# qmcA Band 7 protein in Acinetobacter baumannii [A0A090B7T1]

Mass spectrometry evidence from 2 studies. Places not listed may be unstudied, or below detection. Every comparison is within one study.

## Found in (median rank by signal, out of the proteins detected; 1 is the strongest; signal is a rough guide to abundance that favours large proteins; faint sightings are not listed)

- cultured cells [no. 600 of 1600 (2 studies, 390 to 800)]

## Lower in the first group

- surA skp degP triple knockout vs wild type [whole-cell lysates of Acinetobacter baumannii AB5075 grown in LB]: 1.9-fold (n=3)
- surA skp degP triple knockout vs wild type [membrane fractions of Acinetobacter baumannii AB5075 grown in LB]: 2-fold (n=3)